# Mus musculus Protein O-glucosyltransferase 1 (Poglut1)

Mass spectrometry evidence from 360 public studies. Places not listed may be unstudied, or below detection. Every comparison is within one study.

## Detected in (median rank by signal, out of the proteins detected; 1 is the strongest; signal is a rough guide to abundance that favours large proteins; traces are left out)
- NCU10K cells  no. 650 of 3600 (1 study)
- small mesenteric artery  no. 420 of 1100 (1 study)
- bEnd.3 cells  no. 970 of 5300 (2 studies, 840 to 1100)
- dorsal root ganglion  no. 1200 of 7900 (3 studies, 980 to 2300)
- tenocytes  no. 1200 of 6200 (1 study)
- lung fibroblasts  no. 1400 of 7100 (1 study)
- cortical astrocytes  no. 1400 of 6500 (1 study)
- cortex  no. 1500 of 6700 (1 study)
- N9 microglia  no. 1500 of 6300 (1 study)
- mIMCD3 cells  no. 1500 of 5400 (1 study)
- podocytes  no. 1500 of 5500 (2 studies, 680 to 2300)
- thoracic aorta  no. 1800 of 7900 (1 study)
- CGR8 cells  no. 1600 of 6000 (1 study)
- GT1-7 cells  no. 1300 of 3700 (1 study)
- NSC-34 cells  no. 1700 of 6300 (1 study)
- gonadal adipose tissue  no. 1800 of 6400 (1 study)
- left ventricle  no. 1600 of 5000 (2 studies, 730 to 2400)
- glomeruli  no. 2300 of 9700 (1 study)
- liver sinusoidal endothelial cells  no. 1900 of 6500 (1 study)
- neuroblastoma tumor  no. 2100 of 8200 (2 studies, 1500 to 2800)
- forebrain excitatory neurons  no. 1700 of 4700 (1 study)
- 3T3-L1 adipocytes  no. 1400 of 3000 (1 study)
- IMG microglial cells  no. 2200 of 7700 (2 studies, 1800 to 2700)
- midbrain  no. 1800 of 5100 (1 study)
- inhibitory forebrain neurons  no. 1600 of 3800 (1 study)
- hypothalamus  no. 2100 of 6300 (5 studies, 1700 to 3000)
- pancreatic epithelial cells  no. 2000 of 5400 (1 study)
- bone marrow-derived dendritic cells  no. 1500 of 3200 (1 study)
- anterior presomitic mesoderm  no. 2300 of 7500 (1 study)
- posterior presomitic mesoderm  no. 2300 of 7400 (1 study)
- embryo head  no. 2300 of 7400 (1 study)
- embryonic fibroblasts  no. 2200 of 6400 (19 studies, middle half 1700 to 2900)
- skin fibroblasts  no. 2000 of 5400 (1 study)
- fibroblasts  no. 2200 of 6400 (2 studies, 1900 to 2500)
- MEF cells  no. 2000 of 5100 (1 study)
- LLC cells  no. 2100 of 5500 (1 study)
- MIN6 cells  no. 2100 of 5600 (2 studies, 1900 to 2300)
- C2C12 myotubes  no. 2100 of 5300 (2 studies, 1600 to 2500)
- hippocampal neurons  no. 2400 of 7300 (2 studies, 2100 to 2800)
- lymph node fibroblastic reticular cells  no. 1500 of 2800 (1 study)
- pericytes  no. 2100 of 5000 (1 study)
- kidney glomerulus  no. 2700 of 8800 (1 study)
- visceral adipose tissue  no. 2700 of 8700 (1 study)
- B16 cells  no. 2200 of 5600 (1 study)
- spinal cord stem cell cultures  no. 2100 of 4900 (1 study)
- NIH-3T3 cells  no. 2200 of 5700 (5 studies, 2100 to 3300)
- Neuro-2a cells  no. 2500 of 7200 (2 studies, 2300 to 2700)
- calvarial osteoblasts  no. 2100 of 4800 (1 study)
- pulmonary artery smooth muscle cells  no. 1400 of 2200 (1 study)
- bone marrow-derived macrophages  no. 2400 of 6200 (7 studies, 1800 to 3800)
- spinal cord macrophages  no. 2700 of 8400 (1 study)
- gonadal white adipocytes  no. 2600 of 7600 (1 study)
- somites  no. 2600 of 7500 (1 study)
- cardiac endothelial cells  no. 1400 of 2100 (1 study)
- brain endothelial cells  no. 2100 of 4900 (4 studies, 2000 to 2300)
- splenic red pulp macrophages  no. 2400 of 6400 (1 study)
- LM3 cells  no. 2300 of 5800 (1 study)
- Y1 cells  no. 1800 of 3400 (1 study)
- astrocytes  no. 2600 of 6800 (2 studies, 1300 to 3800)
- colon  no. 2800 of 8200 (4 studies, 2100 to 3900)
- liver-recruited macrophages  no. 2100 of 4600 (1 study)
- aorta  no. 2100 of 4400 (3 studies, 1400 to 2400)
- cortical cultures (Mus musculus with Human alphaherpesvirus 1)  no. 2000 of 4100 (1 study)
- subcutaneous adipose tissue  no. 3000 of 8700 (1 study)
- cortical cultures  no. 2100 of 4200 (1 study)
- primary myoblasts  no. 2300 of 5000 (2 studies, 2000 to 2500)
- cancer-associated fibroblasts  no. 2400 of 5500 (1 study)
- aortic root  no. 1600 of 2400 (1 study)
- sciatic nerve  no. 2700 of 7000 (3 studies, 2700 to 2800)
- neural stem cells  no. 2600 of 6500 (2 studies, 2300 to 3000)
- Th17 cells  no. 2500 of 6000 (1 study)
- MH22a cells  no. 2600 of 6300 (1 study)
- embryonic stem cells  no. 2400 of 5300 (20 studies, middle half 2100 to 2700)
- cardiac outflow tract  no. 2600 of 6200 (1 study)
- peritoneal macrophages  no. 2700 of 6800 (1 study)
- C2C12 cells  no. 2900 of 7200 (1 study)
- lung  no. 2800 of 6500 (12 studies, middle half 2400 to 3300)
- macrophages  no. 2600 of 5500 (2 studies, 1700 to 3500)
- mesangial cells  no. 2000 of 3500 (1 study)
- bone marrow  no. 3000 of 7600 (2 studies, 950 to 5100)
- muscle  no. 2100 of 3500 (1 study)
- diaphragm  no. 2700 of 6100 (1 study)
- J774A.1 cells  no. 2800 of 5900 (1 study)
- thalamus  no. 3400 of 8800 (1 study)
- subcutaneous white adipose tissue  no. 2800 of 6100 (3 studies, 1700 to 3300)
- RAW264.7 cells  no. 2600 of 5100 (4 studies, 960 to 3100)
- preosteoclasts  no. 2700 of 5600 (1 study)
- large intestine  no. 3100 of 7300 (1 study)
- neocortex  no. 2600 of 5100 (1 study)
- immortalized bone marrow-derived macrophages  no. 2800 of 5700 (2 studies, 2400 to 3100)
- Hoxb8-derived macrophages  no. 2600 of 5100 (2 studies, 2400 to 2800)
- gastrocnemius muscle  no. 2400 of 4300 (2 studies, 1800 to 3000)
- glomerulus  no. 2700 of 5100 (4 studies, 1800 to 3300)
- cardiomyocytes  no. 2800 of 5800 (2 studies, 1700 to 3900)
- small intestine  no. 2900 of 6000 (2 studies, 1500 to 4300)
- embryonic cerebral cortex  no. 3000 of 6200 (2 studies, 2700 to 3200)
- B16-F10 cells  no. 3300 of 7400 (1 study)
- ventral tegmental area  no. 2200 of 3200 (1 study)
- lung tumor  no. 2800 of 5500 (1 study)
- forebrain  no. 3300 of 7600 (1 study)
- liver endothelial cells  no. 2500 of 4100 (1 study)
- muscle stem cells  no. 2900 of 5900 (2 studies, 1400 to 4500)
- hippocampal CA pyramidal cell layer  no. 2400 of 3800 (1 study)
- head  no. 2900 of 5800 (1 study)
- gastruloids  no. 2700 of 5000 (1 study)
- pancreatic islets  no. 3300 of 7200 (4 studies, 2500 to 3400)
- adipose tissue  no. 3100 of 6500 (1 study)
- skeletal muscle  no. 2300 of 3700 (5 studies, 1300 to 3500)
- pluripotent stem cells  no. 3200 of 7000 (1 study)
- ML-1 cells  no. 3300 of 7000 (1 study)
- microglia  no. 3100 of 6100 (8 studies, middle half 2000 to 3300)
- CD4+ T cells  no. 3300 of 7200 (4 studies, 2400 to 4000)
- pancreas  no. 3400 of 7400 (2 studies, 3300 to 3500)
- kidney tubules  no. 3100 of 6100 (2 studies, 2700 to 3500)
- cortico-hippocampal neurons  no. 2500 of 4000 (1 study)
- sperm  no. 2700 of 4600 (2 studies, 2200 to 3200)
- activated B cells  no. 3500 of 7800 (2 studies, 3400 to 3700)
- hippocampus  no. 3300 of 6600 (13 studies, middle half 3100 to 4000)
- glomerular endothelial cells  no. 2600 of 4000 (1 study)
- kidney  no. 3300 of 6600 (12 studies, middle half 2900 to 3800)
- quadriceps muscle  no. 2800 of 4700 (2 studies, 1900 to 3600)
- spleen  no. 3400 of 7000 (10 studies, middle half 2500 to 4200)
- lung neutrophils  no. 2500 of 3800 (1 study)
- BV-2 cells  no. 3200 of 6200 (3 studies, 1400 to 4200)
- KP-1 cells  no. 2500 of 3600 (1 study)
- striatum  no. 3600 of 7800 (3 studies, 2800 to 4800)
- activated CD4+ T cells  no. 2800 of 4400 (1 study)
- marginal zone B cells  no. 2900 of 4900 (1 study)
- hematopoietic progenitor cells  no. 3400 of 6600 (1 study)
- splenic marginal zone B cells  no. 2900 of 4900 (1 study)
- forearm bone  no. 3300 of 6400 (1 study)
- Ba/F3 cells  no. 3000 of 5300 (2 studies, 2900 to 3200)
- bone marrow inflammatory monocytes  no. 3400 of 6700 (1 study)
- nucleus pulposus  no. 2700 of 4300 (1 study)
- B cells  no. 3500 of 7000 (2 studies, 3200 to 3900)
- ovary  no. 3500 of 6900 (2 studies, 3400 to 3600)
- CD8+ T cells  no. 3600 of 7100 (7 studies, 2800 to 4100)
- heart  no. 3100 of 5400 (8 studies, middle half 2800 to 3300)
- hepatocytes  no. 3600 of 7100 (2 studies, 2600 to 4500)
- retinal progenitor cells  no. 2900 of 4700 (1 study)
- BMA3.1A7 cells  no. 3200 of 5500 (1 study)
- stomach  no. 3800 of 7700 (3 studies, 2900 to 4000)
- cultured microglia  no. 3600 of 7000 (1 study)
- bone marrow monocytes  no. 2800 of 4100 (1 study)
- brain  no. 3500 of 6300 (22 studies, middle half 3100 to 3800)
- retina  no. 3800 of 7300 (3 studies, 2700 to 4000)
- alveolar macrophages  no. 2800 of 4000 (1 study)
- immortalized macrophages  no. 3100 of 4900 (1 study)
- embryo  no. 3300 of 5700 (1 study)
- heart left ventricle  no. 3200 of 5100 (2 studies, 3000 to 3300)
- brown adipose tissue  no. 3300 of 5300 (6 studies, 2500 to 4100)
- blood progenitor cells  no. 4100 of 8300 (1 study)
- intestinal organoids  no. 3300 of 5300 (2 studies, 3000 to 3600)
- CLU177 cells  no. 2900 of 4100 (1 study)
- liver  no. 3600 of 6400 (31 studies, middle half 3200 to 3900)
- epididymal white adipose tissue  no. 3300 of 5500 (4 studies, 1800 to 3700)
- cerebellum  no. 3800 of 6900 (3 studies, 2900 to 3900)
- thymus  no. 4100 of 7900 (2 studies, 3800 to 4500)
- Th2 cells  no. 4000 of 7200 (2 studies, 3800 to 4100)
- small cell lung cancer cells  no. 3600 of 5700 (1 study)
- colon epithelium (Mus musculus with Citrobacter rodentium)  no. 3700 of 6300 (1 study)
- iKras PDAC cells  no. 3400 of 5100 (1 study)
- MII oocytes  no. 3400 of 5200 (2 studies, 3200 to 3700)
- colon epithelial cells  no. 4000 of 7300 (2 studies, 3800 to 4300)
- T cells  no. 3900 of 6800 (2 studies, 3800 to 4000)
- prefrontal cortex  no. 3600 of 5700 (2 studies, 2800 to 4400)
- nucleus accumbens  no. 3500 of 5400 (1 study)
- pelvis  no. 3700 of 6100 (1 study)
- spinal cord neural stem cells  no. 3500 of 5400 (1 study)
- lymph node T cells  no. 4000 of 7000 (1 study)
- Hoxb8 progenitor cells  no. 3300 of 4800 (1 study)
- cerebral cortex  no. 4000 of 6800 (7 studies, 2400 to 4500)
- femur  no. 3900 of 6200 (1 study)
- cortical neurons  no. 4200 of 6900 (3 studies, 2400 to 5600)
- spermatogonia  no. 4300 of 7300 (1 study)
- cytotoxic T cells  no. 4200 of 6800 (2 studies, 4200 to 4300)
- AML cells  no. 3900 of 5600 (1 study)
- MutuDC cells  no. 4200 of 6400 (1 study)
- primary neurons  no. 5300 of 9200 (1 study)
- testis  no. 5300 of 8900 (2 studies, 4600 to 6000)
- intestine  no. 5400 of 8000 (1 study)

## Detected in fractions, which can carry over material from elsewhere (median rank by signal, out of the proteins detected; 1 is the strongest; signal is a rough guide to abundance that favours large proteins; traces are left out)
- brain microvessels, microvascular fragments  no. 550 of 9100 (1 study)
- GT1-7 cells, mitochondria  no. 770 of 3400 (1 study)
- small intestinal epithelial cells, membranes  no. 1100 of 6400 (1 study)
- mesothelial cells, membranes  no. 1600 of 6000 (1 study)
- bone marrow, membranes  no. 2500 of 8900 (1 study)

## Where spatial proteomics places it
- endoplasmic reticulum  cortical neurons, primary neurons
- endoplasmic reticulum and golgi apparatus  E14TG2a cells

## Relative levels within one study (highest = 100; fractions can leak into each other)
- blastocyst 100, MII oocytes 30, morula 22, late 1-cell embryo 19
- bone marrow 100, spleen 81, small intestine 62, subcutaneous white adipose tissue 60, down to liver 19
- dorsal root ganglion 100, sciatic nerve 33, dorsal spinal cord 32, paw skin 12
- fractions of neural stem cells: nucleus 100, whole 45, cytosol 17
- fractions of 4T1 cells: motile vesicles 100, blebbisomes 14, 2800 g pellet 10, large extracellular vesicles 5, down to small extracellular vesicles 2

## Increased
- 3T3-L1 adipocytes differentiated in culture; Lactobacillus reuteri lysate vs untreated, day 8 of differentiation: 1.8× (n=4)
- primary B cells from mouse lymph nodes, activated in culture; LPS + IL-4 stimulation vs naive: 4.5× (n=3)
- membrane fraction of bone marrow cells from INR leukemic mice co-cultured with bone marrow endothelial cells; Compound 27 Elovl1 inhibitor (7 days) vs vehicle: 1.8× (n=3)
- flow-sorted bone marrow neutrophils of adult mice; Candida albicans infection (5 days) vs PBS injection: 1.9× (n=3)
- brain of C57BL/6J mice; 4 weeks vs 1 week of age: 1.6× (n=9)
- primary CD4+ T cells from mice transduced with an empty vector; CD3/CD28 activation for 24 h vs non-stimulated, empty vector: 1.5× (n=4)
- primary CD4+ T cells from mice transduced with an empty vector; CD3/CD28 activation for 48 h vs non-stimulated, empty vector: 1.8× (n=4)
- mouse embryonic fibroblasts and early iPSC colonies during reprogramming with Yamanaka factors; CYLD-deficient vs wild-type, day 3 of reprogramming: 1.7× (n=3)
- 46C mouse embryonic stem cells; 2i + LIF medium vs serum + LIF medium: 2× (n=2)
- immortalized bone-marrow-derived macrophages from mice; Pam3CSK4 priming then transfected Kdo2-lipid A vs untreated: 2.7× (n=3)
- mitochondria isolated from liver of adult C3H/HeJ mice; DEN-induced tumor vs saline-treated liver: 2.9× (n=8)
- mitochondria isolated from liver of adult C3H/HeJ mice; DEN-induced tumor vs nontumor tissue of DEN-treated mice: 5× (n=9)
- livers of adult female mice after 24 h fasting; hepatocyte Tsc1 knockout with RagA GTP vs wild type: 1.4× (n=4)
- cytoplasmic fraction of livers from 3-month-old C57BL/6 mice; hepatocyte-specific Atg7 knockout vs control: 3.7×
- cytoplasmic fraction of livers from 3-month-old C57BL/6 mice; hepatocyte Atg7 knockout with p62 S351A vs control: 4×
- cytoplasmic fraction of livers from 3-month-old C57BL/6 mice; hepatocyte Atg7 knockout with p62 T352A vs control: 2.2×
- mouse MH22a hepatoma cells; tirapazamine-resistant subline (kept in 5 µM tirapazamine) vs parental line: 1.6× (n=3)
- mouse NIH/3T3 fibroblasts; cycloheximide vs control: 1.8× (n=4)

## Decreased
- mouse embryonic stem cells (E14TG2a) differentiated towards epiblast-like cells; 48 h of epiblast-like cell induction vs untreated: 1.9× (n=4)
- mouse embryonic stem cells (E14TG2a) differentiated towards epiblast-like cells; 72 h of epiblast-like cell induction vs untreated: 2.7× (n=4)
- epiblast-like cells differentiated for 48 h from mouse J1 embryonic stem cells vs naive mouse J1 embryonic stem cells cultured in 2i/LIF; epiblast-like cells (48 h differentiation) vs naive embryonic stem cells, both wild type: 1.9× (n=3)
- mouse kidney medullary (KM) cells; ethanol vs untreated, in Bbs4 knockout cells: 2× (n=3)
- Slc33a1 knockout KPK mouse lung cancer cells; Slc33a1 knockout with empty vector vs Slc33a1 cDNA add-back: 1.5× (n=3)
- quiescent primary lung fibroblasts from mice, grown to confluence in culture; 32 °C vs 37 °C, both in 350 mOsm/l medium: 1.3× (n=2)
- allograft tumors of mouse melanoma cells grown in C57BL/6 mice; Ndufs4 knockout vs non-targeting control: 1.3× (n=4)
- mouse NIH-3T3 fibroblasts; valinomycin vs vehicle: quantified only in DMSO control (n=3)

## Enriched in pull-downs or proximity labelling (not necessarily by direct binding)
- APEX2 proximity-labelling streptavidin pull-downs from mouse C2C12 myoblasts; Twinkle-K320E-APEX2 vs empty vector: quantified only in K320E-APEX2 (n=3)
- streptavidin pull-downs from mouse MuTuDC dendritic cells expressing TurboID-IRAP; biotin added vs no biotin, after yeast cell uptake: quantified only in with biotin (n=4)

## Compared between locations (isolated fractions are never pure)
- extracellular vesicles from mouse 4T1 breast cancer cells; MoVes vs small EVs: 64× higher (n=3)
- extracellular vesicles from mouse 4T1 breast cancer cells; MoVes vs large EVs: 15× higher (n=3)
- Mus musculus; isolated brain endothelial cells vs full brain tissue: 2.2× higher (n=4)
- Mus musculus; dorsal spinal cord vs dorsal root ganglia: 3.1× lower (n=6)
- Mus musculus nuclear extract; lung vs liver, ZT7: 2.2× higher (n=3)
- Mus musculus nuclear extract; lung vs liver, ZT10: 1.7× higher (n=3)
- mouse neural stem cells; nucleus vs whole cell input: 2.2× higher (n=4)
- mouse neural stem cells; nucleus vs cytosol: 5.9× higher (n=4)